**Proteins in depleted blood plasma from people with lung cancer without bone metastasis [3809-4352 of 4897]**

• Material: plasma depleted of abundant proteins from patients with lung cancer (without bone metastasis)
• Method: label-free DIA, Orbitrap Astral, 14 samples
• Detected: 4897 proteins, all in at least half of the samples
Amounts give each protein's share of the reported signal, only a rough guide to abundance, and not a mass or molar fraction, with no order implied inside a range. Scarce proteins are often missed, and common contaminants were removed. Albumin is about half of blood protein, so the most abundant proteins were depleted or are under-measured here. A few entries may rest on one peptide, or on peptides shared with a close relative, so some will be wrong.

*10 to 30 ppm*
• ABHD5 1-acylglycerol-3-phosphate O-acyltransferase ABHD5
• ABRAXAS2 BRISC complex subunit Abraxas 2
• ADAM17 Disintegrin and metalloproteinase domain-containing protein 17
• ADH1A Alcohol dehydrogenase 1A
• ADRA2A Alpha-2A adrenergic receptor
• ADSS2 Adenylosuccinate synthetase isozyme 2
• ANKRD13A Ankyrin repeat domain-containing protein 13A
• ANOS1 Anosmin-1
• ANXA1 Annexin A1
• ARMC1 Armadillo repeat-containing protein 1
• BAG2 BAG family molecular chaperone regulator 2
• BCL2L2 Bcl-2-like protein 2
• BNIP3L BCL2/adenovirus E1B 19 kDa protein-interacting protein 3-like
• C6orf136 Uncharacterized protein C6orf136
• CARD9 Caspase recruitment domain-containing protein 9
• CCDC127 Coiled-coil domain-containing protein 127
• CCL21 C-C motif chemokine 21
• CMPK2 UMP-CMP kinase 2, mitochondrial
• COMMD6 COMM domain-containing protein 6
• CPA4 Carboxypeptidase A4
• DGAT1 Diacylglycerol O-acyltransferase 1
• DHTKD1 2-oxoadipate dehydrogenase complex component E1
• DKK1 Dickkopf-related protein 1
• DTNBP1 Dysbindin
• ELANE Neutrophil elastase
• ENOPH1 Enolase-phosphatase E1
• ERFE Erythroferrone
• ERI3 ERI1 exoribonuclease 3
• FCSK L-fucose kinase
• FOCAD Focadhesin
• GGA1 ADP-ribosylation factor-binding protein GGA1
• GLG1 Golgi apparatus protein 1
• GNG7 Guanine nucleotide-binding protein G(I)/G(S)/G(O) subunit gamma-7
• GOLGA5 Golgin subfamily A member 5
• HBG2 Hemoglobin subunit gamma-2
• HINT3 Adenosine 5'-monophosphoramidase HINT3
• IFI35 Interferon-induced 35 kDa protein
• IFIT5 Interferon-induced protein with tetratricopeptide repeats 5
• IPO11 Importin-11
• KLHL28 Kelch-like protein 28
• MFN1 Mitofusin-1
• MGMT Methylated-DNA--protein-cysteine methyltransferase
• MMP2 72 kDa type IV collagenase
• MPI Mannose-6-phosphate isomerase
• MRPL50 Large ribosomal subunit protein mL50
• MRPS10 Small ribosomal subunit protein uS10m
• MRPS30 Large ribosomal subunit protein mL65
• MTFR1L Mitochondrial fission regulator 1-like
• MTPAP Poly(A) RNA polymerase, mitochondrial
• MTUS2 Microtubule-associated tumor suppressor candidate 2
• MUCL1 Mucin-like protein 1
• MZT2B Mitotic-spindle organizing protein 2B
• NAA16 N-alpha-acetyltransferase 16, NatA auxiliary subunit
• NAGLU Alpha-N-acetylglucosaminidase
• NANS N-acetylneuraminate-9-phosphate synthase
• NF2 Merlin
• NIPAL3 NIPA-like protein 3
• PAFAH1B3 Platelet-activating factor acetylhydrolase IB subunit alpha1
• PIK3C3 Phosphatidylinositol 3-kinase catalytic subunit type 3
• PIP5K1A Phosphatidylinositol 4-phosphate 5-kinase type-1 alpha
• PLIN4 Perilipin-4
• PLOD2 Procollagen-lysine,2-oxoglutarate 5-dioxygenase 2
• PTPRF Receptor-type tyrosine-protein phosphatase F
• RACK1 Small ribosomal subunit protein RACK1
• RINL Ras and Rab interactor-like protein
• RNF13 E3 ubiquitin-protein ligase RNF13
• RPS10 Small ribosomal subunit protein eS10
• RPS3A Small ribosomal subunit protein eS1
• SAMD9L Sterile alpha motif domain-containing protein 9-like
• SLC7A1 High affinity cationic amino acid transporter 1
• STX6 Syntaxin-6
• TBC1D1 TBC1 domain family member 1
• TEX2 Testis-expressed protein 2
• TIMM21 Mitochondrial import inner membrane translocase subunit Tim21
• TMIGD2 Transmembrane and immunoglobulin domain-containing protein 2
• TNK2 Activated CDC42 kinase 1
• TRAF7 E3 ubiquitin-protein ligase TRAF7
• TRNT1 CCA tRNA nucleotidyltransferase 1, mitochondrial
• TSPAN18 Tetraspanin-18
• VMA12 Vacuolar ATPase assembly protein VMA12
• YIPF6 Protein YIPF6
• ZDHHC20 Palmitoyltransferase ZDHHC20
• ZFYVE1 Zinc finger FYVE domain-containing protein 1
• ZSWIM8 Zinc finger SWIM domain-containing protein 8

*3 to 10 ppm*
• AAK1 AP2-associated protein kinase 1
• AAMDC Mth938 domain-containing protein
• AASS Alpha-aminoadipic semialdehyde synthase, mitochondrial
• ABI3BP Target of Nesh-SH3
• ACAP1 Arf-GAP with coiled-coil, ANK repeat and PH domain-containing protein 1
• ACBD6 Acyl-CoA-binding domain-containing protein 6
• ACOX3 Peroxisomal acyl-coenzyme A oxidase 3
• ACSS3 Acyl-CoA synthetase short-chain family member 3, mitochondrial
• ADA2 Adenosine deaminase 2
• ADAMTSL2 ADAMTS-like protein 2
• ADGRG6 Adhesion G-protein coupled receptor G6
• AGA N(4)-(beta-N-acetylglucosaminyl)-L-asparaginase
• AGRN Agrin
• AKAP10 A-kinase anchor protein 10, mitochondrial
• AKAP13 A-kinase anchor protein 13
• ALDH1B1 Aldehyde dehydrogenase X, mitochondrial
• ALS2 Alsin
• AMT Aminomethyltransferase, mitochondrial
• AMY1B/AMY1C/AMY1A Alpha-amylase 1B
• ANGPTL4 Angiopoietin-related protein 4
• ANKIB1 Ankyrin repeat and IBR domain-containing protein 1
• ANKLE2 Ankyrin repeat and LEM domain-containing protein 2
• ANKRD27 Ankyrin repeat domain-containing protein 27
• ANKRD54 Ankyrin repeat domain-containing protein 54
• AOC3 Amine oxidase [copper-containing] 3
• AP1M2 AP-1 complex subunit mu-2
• AP4B1 AP-4 complex subunit beta-1
• AP4E1 AP-4 complex subunit epsilon-1
• AP4M1 AP-4 complex subunit mu-1
• AQR RNA helicase aquarius
• ARFGAP1 ADP-ribosylation factor GTPase-activating protein 1
• ARG2 Arginase-2, mitochondrial
• ARHGAP15 Rho GTPase-activating protein 15
• ARHGAP21 Rho GTPase-activating protein 21
• ARL5A ADP-ribosylation factor-like protein 5A
• ASGR2 Asialoglycoprotein receptor 2
• ASPSCR1 Tether containing UBX domain for GLUT4
• ATG3 Ubiquitin-like-conjugating enzyme ATG3
• ATG5 Autophagy protein 5
• ATP11A Phospholipid-transporting ATPase IH
• ATP1B1 Sodium/potassium-transporting ATPase subunit beta-1
• ATP2B4 Plasma membrane calcium-transporting ATPase 4
• ATP7A Copper-transporting ATPase 1
• ATXN2 Ataxin-2
• AVEN Cell death regulator Aven
• B4GALT7 Beta-1,4-galactosyltransferase 7
• BCL2L13 Bcl-2-like protein 13
• BCL2L14 Apoptosis facilitator Bcl-2-like protein 14
• BFSP2 Phakinin
• BID BH3-interacting domain death agonist
• BLOC1S6 Biogenesis of lysosome-related organelles complex 1 subunit 6
• BLTP1 Bridge-like lipid transfer protein family member 1
• BORCS5 BLOC-1-related complex subunit 5
• BORCS7 BLOC-1-related complex subunit 7
• BRAF Serine/threonine-protein kinase B-raf
• BROX BRO1 domain-containing protein BROX
• C16orf54 Transmembrane protein C16orf54
• C1GALT1C1 C1GALT1-specific chaperone 1
• C1orf50 Uncharacterized protein C1orf50
• C7orf25 UPF0415 protein C7orf25
• CABLES1 CDK5 and ABL1 enzyme substrate 1
• CAMSAP1 Calmodulin-regulated spectrin-associated protein 1
• CANT1 Soluble calcium-activated nucleotidase 1
• CARM1 Histone-arginine methyltransferase CARM1
• CCDC28B Coiled-coil domain-containing protein 28B
• CCDC51 Mitochondrial potassium channel
• CCN3 CCN family member 3
• CDC42SE1 CDC42 small effector protein 1
• CDC42SE2 CDC42 small effector protein 2
• CDIP1 Cell death-inducing p53-target protein 1
• CEMIP2 Cell surface hyaluronidase CEMIP2
• CEP131 Centrosomal protein of 131 kDa
• CEP44 Centrosomal protein of 44 kDa
• CES1 Liver carboxylesterase 1
• CFAP20 Cilia- and flagella-associated protein 20
• CHL1 Neural cell adhesion molecule L1-like protein
• CHST14 Carbohydrate sulfotransferase 14
• CIB1 Calcium and integrin-binding protein 1
• CLDND1 Claudin domain-containing protein 1
• CLEC16A Protein CLEC16A
• CLN5 Bis(monoacylglycero)phosphate synthase CLN5
• CMC2 COX assembly mitochondrial protein 2 homolog
• CNOT11 CCR4-NOT transcription complex subunit 11
• CNOT2 CCR4-NOT transcription complex subunit 2
• CNOT3 CCR4-NOT transcription complex subunit 3
• COL1A1 Collagen alpha-1(I) chain
• COL3A1 Collagen alpha-1(III) chain
• COMMD5 COMM domain-containing protein 5
• COMMD7 COMM domain-containing protein 7
• COQ10B Coenzyme Q-binding protein COQ10 homolog B, mitochondrial
• CORO7 Coronin-7
• COX11 Cytochrome c oxidase assembly protein COX11, mitochondrial
• CPSF6 Cleavage and polyadenylation specificity factor subunit 6
• CPTP Ceramide-1-phosphate transfer protein
• CPXM1 Probable carboxypeptidase X1
• CRIP2 Cysteine-rich protein 2
• CRISPLD1 Cysteine-rich secretory protein LCCL domain-containing 1
• CRK Adapter molecule crk
• CRYZL1 Quinone oxidoreductase-like protein 1
• CSNK1G1 Casein kinase I isoform gamma-1
• CST6 Cystatin-M
• CTRC Chymotrypsin-C
• CUL1 Cullin-1
• CUL4B Cullin-4B
• CUX1 Protein CASP
• CXCL14 C-X-C motif chemokine 14
• CYB561A3 Lysosomal membrane ascorbate-dependent ferrireductase CYB561A3
• DBH Dopamine beta-hydroxylase
• DCUN1D3 DCN1-like protein 3
• DDX18 ATP-dependent RNA helicase DDX18
• DDX60 Probable ATP-dependent RNA helicase DDX60
• DEF6 Differentially expressed in FDCP 6 homolog
• DENND6A Protein DENND6A
• DGKE Diacylglycerol kinase epsilon
• DGKH Diacylglycerol kinase eta
• DHODH Dihydroorotate dehydrogenase (quinone), mitochondrial
• DHX36 ATP-dependent DNA/RNA helicase DHX36
• DLG3 Disks large homolog 3
• DMKN Dermokine
• DNAJC19 Mitochondrial import inner membrane translocase subunit TIM14
• DNASE1L3 Deoxyribonuclease gamma
• DPEP2 Dipeptidase 2
• DPY19L3 Protein C-mannosyl-transferase DPY19L3
• DSG2 Desmoglein-2
• DUSP19 Dual specificity protein phosphatase 19
• DYNC1LI2 Cytoplasmic dynein 1 light intermediate chain 2
• DYNLT3 Dynein light chain Tctex-type 3
• EDC3 Enhancer of mRNA-decapping protein 3
• EGFL7 Epidermal growth factor-like protein 7
• ELP1 Elongator complex protein 1
• ELP6 Elongator complex protein 6
• EPB42 Protein 4.2
• ERO1B ERO1-like protein beta
• EVI5L EVI5-like protein
• FAF1 FAS-associated factor 1
• FAM20B Glycosaminoglycan xylosylkinase
• FAM210B Protein FAM210B, mitochondrial
• FAM3A Protein FAM3A
• FAM89B Leucine repeat adapter protein 25
• FAM98B Protein FAM98B
• FERMT1 Fermitin family homolog 1
• FERMT2 Fermitin family homolog 2
• FGFBP2 Fibroblast growth factor-binding protein 2
• FMR1 Fragile X messenger ribonucleoprotein 1
• FUBP1 Far upstream element-binding protein 1
• FUBP3 Far upstream element-binding protein 3
• FUCA1 Tissue alpha-L-fucosidase
• FUCA2 Plasma alpha-L-fucosidase
• GAL3ST1 Galactosylceramide sulfotransferase
• GALNT7 N-acetylgalactosaminyltransferase 7
• GAMT Guanidinoacetate N-methyltransferase
• GBA1 Lysosomal acid glucosylceramidase
• GBP4 Guanylate-binding protein 4
• GEMIN5 Gem-associated protein 5
• GFM2 Ribosome-releasing factor 2, mitochondrial
• GIPC1 PDZ domain-containing protein GIPC1
• GLMN Glomulin
• GLUL Glutamine synthetase
• GMDS GDP-mannose 4,6 dehydratase
• GNA12 Guanine nucleotide-binding protein subunit alpha-12
• GNE Bifunctional UDP-N-acetylglucosamine 2-epimerase/N-acetylmannosamine kinase
• GNLY Granulysin
• GNPDA2 Glucosamine-6-phosphate deaminase 2
• GNPTG N-acetylglucosamine-1-phosphotransferase subunit gamma
• GOLGA7 Golgin subfamily A member 7
• GOLPH3 Golgi phosphoprotein 3
• GPX7 Glutathione peroxidase 7
• GUK1 Guanylate kinase
• H6PD GDH/6PGL endoplasmic bifunctional protein
• HDGF Hepatoma-derived growth factor
• HEBP2 Heme-binding protein 2
• HEG1 Protein HEG homolog 1
• HIKESHI Protein Hikeshi
• HLA-DRA HLA class II histocompatibility antigen, DR alpha chain
• HMGB2 High mobility group protein B2
• HNRNPA0 Heterogeneous nuclear ribonucleoprotein A0
• HNRNPA1 Heterogeneous nuclear ribonucleoprotein A1
• HNRNPA2B1 Heterogeneous nuclear ribonucleoproteins A2/B1
• HNRNPH3 Heterogeneous nuclear ribonucleoprotein H3
• HNRNPL Heterogeneous nuclear ribonucleoprotein L
• HRC Sarcoplasmic reticulum histidine-rich calcium-binding protein
• HS3ST3B1/HS3ST3A1 Heparan sulfate glucosamine 3-O-sulfotransferase 3B1
• HSPBP1 Hsp70-binding protein 1
• HYAL3 Hyaluronidase-3
• ICAM1 Intercellular adhesion molecule 1
• IFIT1 Antiviral innate immune response effector IFIT1
• IGHV1-45 Immunoglobulin heavy variable 1-45
• IGHV1-46 Immunoglobulin heavy variable 1-46
• IGHV3-20 Immunoglobulin heavy variable 3-20
• IGKV1D-13/IGKV1-13 Immunoglobulin kappa variable 1D-13
• IGKV5-2 Immunoglobulin kappa variable 5-2
• IGLV2-14 Immunoglobulin lambda variable 2-14
• IGLV3-16 Immunoglobulin lambda variable 3-16
• IGSF8 Immunoglobulin superfamily member 8
• IHH Indian hedgehog protein
• INPP5F Phosphatidylinositide phosphatase SAC2
• IRGQ Immunity-related GTPase family Q protein
• ISCA2 Iron-sulfur cluster assembly 2 homolog, mitochondrial
• ISYNA1 Inositol-3-phosphate synthase 1
• ITFG1 T-cell immunomodulatory protein
• JCAD Junctional cadherin 5-associated protein
• JTB Protein JTB
• KATNB1 Katanin p80 WD40 repeat-containing subunit B1
• KCMF1 E3 ubiquitin-protein ligase KCMF1
• KCNAB1 Voltage-gated potassium channel subunit beta-1
• KHSRP Far upstream element-binding protein 2
• L3HYPDH Trans-3-hydroxy-L-proline dehydratase
• LACTB2 Endoribonuclease LACTB2
• LANCL3 LanC-like protein 3
• LDLR Low-density lipoprotein receptor
• LIPH Lipase member H
• LPGAT1 Acyl-CoA:lysophosphatidylglycerol acyltransferase 1
• LPIN2 Phosphatidate phosphatase LPIN2
• LRMDA Leucine-rich melanocyte differentiation-associated protein
• LRRC8B Volume-regulated anion channel subunit LRRC8B
• LRRC8C Volume-regulated anion channel subunit LRRC8C
• LSM12 Protein LSM12
• LSM2 U6 snRNA-associated Sm-like protein LSm2
• LUZP1 Leucine zipper protein 1
• LY75 Lymphocyte antigen 75
• LYRM4 LYR motif-containing protein 4
• LYSMD3 LysM and putative peptidoglycan-binding domain-containing protein 3
• MANBA Beta-mannosidase
• MAP1B Microtubule-associated protein 1B
• MAP3K2 Mitogen-activated protein kinase kinase kinase 2
• MAP4K4 Mitogen-activated protein kinase kinase kinase kinase 4
• MAPKAP1 Target of rapamycin complex 2 subunit MAPKAP1
• MARCHF5 E3 ubiquitin-protein ligase MARCHF5
• MCFD2 Multiple coagulation factor deficiency protein 2
• MFNG Beta-1,3-N-acetylglucosaminyltransferase manic fringe
• MGAT5 Alpha-1,6-mannosylglycoprotein 6-beta-N-acetylglucosaminyltransferase A
• Mgu Uroporphyrinogen-III synthase
• MIA2 Melanoma inhibitory activity protein 2
• MINDY2 Ubiquitin carboxyl-terminal hydrolase MINDY-2
• MLXIP MLX-interacting protein
• MNDA Myeloid cell nuclear differentiation antigen
• MRPL13 Large ribosomal subunit protein uL13m
• MRPL14 Large ribosomal subunit protein uL14m
• MRPL18 Large ribosomal subunit protein uL18m
• MRPL2 Large ribosomal subunit protein uL2m
• MRPL21 Large ribosomal subunit protein bL21m
• MRPL22 Large ribosomal subunit protein uL22m
• MRPL23 Large ribosomal subunit protein uL23m
• MRPL55 Large ribosomal subunit protein mL55
• MRPS17 Small ribosomal subunit protein uS17m
• MRPS23 Small ribosomal subunit protein mS23
• MTHFD1L Monofunctional C1-tetrahydrofolate synthase, mitochondrial
• MTIF2 Translation initiation factor IF-2, mitochondrial
• MXRA5 Matrix-remodeling-associated protein 5
• MYH1 Myosin-1
• MYO1D Unconventional myosin-Id
• NAA20 N-alpha-acetyltransferase 20
• NCAPH Condensin complex subunit 2
• NCOA7 Nuclear receptor coactivator 7
• NECAP2 Adaptin ear-binding coat-associated protein 2
• NEDD1 Protein NEDD1
• NEDD8 Ubiquitin-like protein NEDD8
• NEMF Ribosome quality control complex subunit NEMF
• NGLY1 Peptide-N(4)-(N-acetyl-beta-glucosaminyl)asparagine amidase
• NMRK1 Nicotinamide riboside kinase 1
• NPC2 NPC intracellular cholesterol transporter 2
• NQO2 Ribosyldihydronicotinamide dehydrogenase [quinone]
• NT5DC1 5'-nucleotidase domain-containing protein 1
• NUDT16 U8 snoRNA-decapping enzyme
• NUDT3 Diphosphoinositol polyphosphate phosphohydrolase 1
• OGFR Opioid growth factor receptor
• OTUD6B Deubiquitinase OTUD6B
• OVCA2 Esterase OVCA2
• OXR1 Oxidation resistance protein 1
• OXSM 3-oxoacyl-[acyl-carrier-protein] synthase, mitochondrial
• P0DOX8 Immunoglobulin lambda-1 light chain
• P4HA1 Prolyl 4-hydroxylase subunit alpha-1
• PACC1 Proton-activated chloride channel
• PAG1 Phosphoprotein associated with glycosphingolipid-enriched microdomains 1
• PAK4 Serine/threonine-protein kinase PAK 4
• PAN2 PAN2-PAN3 deadenylation complex catalytic subunit PAN2
• PAPSS1 Bifunctional 3'-phosphoadenosine 5'-phosphosulfate synthase 1
• PARP1 Poly [ADP-ribose] polymerase 1
• PARS2 Probable proline--tRNA ligase, mitochondrial
• PAWR PRKC apoptosis WT1 regulator protein
• PBLD Phenazine biosynthesis-like domain-containing protein
• PC Pyruvate carboxylase, mitochondrial
• PCDH12 Protocadherin-12
• PCNP PEST proteolytic signal-containing nuclear protein
• PCTP Phosphatidylcholine transfer protein
• PCYT1B Choline-phosphate cytidylyltransferase B
• PCYT2 Ethanolamine-phosphate cytidylyltransferase
• PDCL3 Phosducin-like protein 3
• PEA15 Astrocytic phosphoprotein PEA-15
• PEBP4 Phosphatidylethanolamine-binding protein 4
• PEDS1 Plasmanylethanolamine desaturase 1
• PELO Protein pelota homolog
• PERP p53 apoptosis effector related to PMP-22
• PEX3 Peroxisomal biogenesis factor 3
• PEX7 Peroxisomal targeting signal 2 receptor
• PGK2 Phosphoglycerate kinase 2
• PHF24 PHD finger protein 24
• PHKG2 Phosphorylase b kinase gamma catalytic chain, liver/testis isoform
• PI4KB Phosphatidylinositol 4-kinase beta
• PIEZO1 Piezo-type mechanosensitive ion channel component 1
• PIGBOS1 Protein PIGBOS1
• PIGG GPI ethanolamine phosphate transferase 2, catalytic subunit
• PLA2G12A Group XIIA secretory phospholipase A2
• PLA2G4C Cytosolic phospholipase A2 gamma
• PLAT Tissue-type plasminogen activator
• PLD3 5'-3' exonuclease PLD3
• PLEKHG3 Pleckstrin homology domain-containing family G member 3
• PLIN1 Perilipin-1
• PLOD3 Multifunctional procollagen lysine hydroxylase and glycosyltransferase LH3
• PMEL Melanocyte protein PMEL
• POSTN Periostin
• PPP1R18 Phostensin
• PPP1R2 Protein phosphatase inhibitor 2
• PPP2R2D Serine/threonine-protein phosphatase 2A 55 kDa regulatory subunit B delta isoform
• PPT1 Palmitoyl-protein thioesterase 1
• PRB1 Basic salivary proline-rich protein 1
• PRELP Prolargin
• PRKAB2 5'-AMP-activated protein kinase subunit beta-2
• PRMT3 Protein arginine N-methyltransferase 3
• PRRC2C Protein PRRC2C
• PRSS50 Probable threonine protease PRSS50
• PRTN3 Myeloblastin
• PRUNE2 Protein prune homolog 2
• PSEN2 Presenilin-2
• PSMB5 Proteasome subunit beta type-5
• PSMG2 Proteasome assembly chaperone 2
• PTBP3 Polypyrimidine tract-binding protein 3
• PTCD3 Small ribosomal subunit protein mS39
• PTP4A2 Protein tyrosine phosphatase type IVA 2
• PTPN18 Tyrosine-protein phosphatase non-receptor type 18
• PXK PX domain-containing protein kinase-like protein
• PYCARD Apoptosis-associated speck-like protein containing a CARD
• Q6ZSR9 Uncharacterized protein FLJ45252
• QNG1 Queuosine 5'-phosphate N-glycosylase/hydrolase
• RAB9B Ras-related protein Rab-9B
• RALGAPA1 Ral GTPase-activating protein subunit alpha-1
• RAPGEF6 Rap guanine nucleotide exchange factor 6
• RARS2 Probable arginine--tRNA ligase, mitochondrial
• RASA2 Ras GTPase-activating protein 2
• RCHY1 RING finger and CHY zinc finger domain-containing protein 1
• RFLNB Refilin-B
• RMC1 Regulator of MON1-CCZ1 complex
• RNF170 E3 ubiquitin-protein ligase RNF170
• RNF214 RING finger protein 214
• RNF7 RING-box protein 2
• RNPEP Aminopeptidase B
• RORC Nuclear receptor ROR-gamma
• RPL23A Large ribosomal subunit protein uL23
• RPL26/RPL26L1 Large ribosomal subunit protein uL24
• RPL30 Large ribosomal subunit protein eL30
• RPS11 Small ribosomal subunit protein uS17
• RPS15 Small ribosomal subunit protein uS19
• RPS16 Small ribosomal subunit protein uS9
• RPS27/RPS27L Small ribosomal subunit protein eS27
• RPS5 Small ribosomal subunit protein uS7
• RPS6KC1 Ribosomal protein S6 kinase delta-1
• RPS8 Small ribosomal subunit protein eS8
• S100A11 Protein S100-A11
• SCRN2 Secernin-2
• SEC24A Protein transport protein Sec24A
• SEC61G Protein transport protein Sec61 subunit gamma
• SELENOF Selenoprotein F
• SEPHS2 Selenide, water dikinase 2
• SERPINA12 Serpin A12
• SERPINB7 Serpin B7
• SETD3 Actin-histidine N-methyltransferase
• SFRP1 Secreted frizzled-related protein 1
• SFXN4 Sideroflexin-4
• SFXN5 Sideroflexin-5
• SGTB Small glutamine-rich tetratricopeptide repeat-containing protein beta
• SH2B3 SH2B adapter protein 3
• SH3KBP1 SH3 domain-containing kinase-binding protein 1
• SIRT5 NAD-dependent protein deacylase sirtuin-5, mitochondrial
• SKAP1 Src kinase-associated phosphoprotein 1
• SLC11A2 Natural resistance-associated macrophage protein 2
• SLC16A1 Monocarboxylate transporter 1
• SLC20A2 Sodium-dependent phosphate transporter 2
• SLC27A5 Long-chain fatty acid transport protein 5
• SLC35B1 Solute carrier family 35 member B1
• SLC39A10 Zinc transporter ZIP10
• SLC39A7 Zinc transporter SLC39A7
• SLC67A1 Solute carrier family 67 member A1
• SLCO3A1 Solute carrier organic anion transporter family member 3A1
• SMIM20 Small integral membrane protein 20
• SNRPD1 Small nuclear ribonucleoprotein Sm D1
• SNX1 Sorting nexin-1
• SNX27 Sorting nexin-27
• SNX30 Sorting nexin-30
• SNX4 Sorting nexin-4
• SPRYD3 SPRY domain-containing protein 3
• SRSF6 Serine/arginine-rich splicing factor 6
• SSR3 Translocon-associated protein subunit gamma
• ST7 Suppressor of tumorigenicity 7 protein
• STK11IP Serine/threonine-protein kinase 11-interacting protein
• SULF2 Extracellular sulfatase Sulf-2
• SUMF2 Inactive C-alpha-formylglycine-generating enzyme 2
• SUPV3L1 ATP-dependent RNA helicase SUPV3L1, mitochondrial
• SV2A Synaptic vesicle glycoprotein 2A
• SYNRG Synergin gamma
• TARS3 Threonine--tRNA ligase 2, cytoplasmic
• TBC1D22A TBC1 domain family member 22A
• TBCEL Tubulin-specific chaperone cofactor E-like protein
• TBCK TBC domain-containing protein kinase-like protein
• TBL1XR1 F-box-like/WD repeat-containing protein TBL1XR1
• TCN2 Transcobalamin-2
• TCP11L1 T-complex protein 11-like protein 1
• TDRKH Tudor and KH domain-containing protein
• TFB1M Dimethyladenosine transferase 1, mitochondrial
• TGFBRAP1 Transforming growth factor-beta receptor-associated protein 1
• THEM4 Acyl-coenzyme A thioesterase THEM4
• THNSL1 Threonine synthase-like 1
• TIMM10B Mitochondrial import inner membrane translocase subunit Tim10 B
• TIMM22 Mitochondrial import inner membrane translocase subunit Tim22
• TJAP1 Tight junction-associated protein 1
• TMCO3 Transmembrane and coiled-coil domain-containing protein 3
• TMEM192 Transmembrane protein 192
• TMEM205 Transmembrane protein 205
• TMEM69 Transmembrane protein 69
• TMEM70 Transmembrane protein 70, mitochondrial
• TMEM94 Transmembrane protein 94
• TMUB2 Transmembrane and ubiquitin-like domain-containing protein 2
• TNFAIP6 Tumor necrosis factor-inducible gene 6 protein
• TOR1B Torsin-1B
• TOR2A Torsin-2A
• TPD52 Tumor protein D52
• TPMT Thiopurine S-methyltransferase
• TRAM2 Translocating chain-associated membrane protein 2
• TREX1 Three-prime repair exonuclease 1
• TRIM13 E3 ubiquitin-protein ligase TRIM13
• TSPAN31 Tetraspanin-31
• TSSC4 U5 small nuclear ribonucleoprotein TSSC4
• TUBGCP6 Gamma-tubulin complex component 6
• TWSG1 Twisted gastrulation protein homolog 1
• UBAC1 Ubiquitin-associated domain-containing protein 1
• UBE2F NEDD8-conjugating enzyme UBE2F
• UBE2L6 Ubiquitin/ISG15-conjugating enzyme E2 L6
• UBE2V2 Ubiquitin-conjugating enzyme E2 variant 2
• UBE2Z Ubiquitin-conjugating enzyme E2 Z
• UCHL3 Ubiquitin carboxyl-terminal hydrolase isozyme L3
• UQCC1 Ubiquinol-cytochrome c reductase complex assembly factor 1
• VASN Vasorin
• VMA22 Vacuolar ATPase assembly protein VMA22
• VPS26A Vacuolar protein sorting-associated protein 26A
• VPS37A Vacuolar protein sorting-associated protein 37A
• VPS54 Vacuolar protein sorting-associated protein 54
• VRK2 Serine/threonine-protein kinase VRK2
• VTI1A Vesicle transport through interaction with t-SNAREs homolog 1A
• WFDC12 WAP four-disulfide core domain protein 12
• WFDC5 WAP four-disulfide core domain protein 5
• XPO4 Exportin-4
• XPR1 Solute carrier family 53 member 1
• XRCC5 X-ray repair cross-complementing protein 5
• XRCC6 X-ray repair cross-complementing protein 6
• YIPF3 Protein YIPF3
• ZDHHC2 Palmitoyltransferase ZDHHC2
• ZDHHC24 Probable palmitoyltransferase ZDHHC24
• ZFYVE27 Protrudin
• ZG16B Pancreatic adenocarcinoma up-regulated factor
• ZNF330 Zinc finger protein 330
• ZNG1F/ZNG1C/ZNG1E/… Zinc-regulated GTPase metalloprotein activator 1F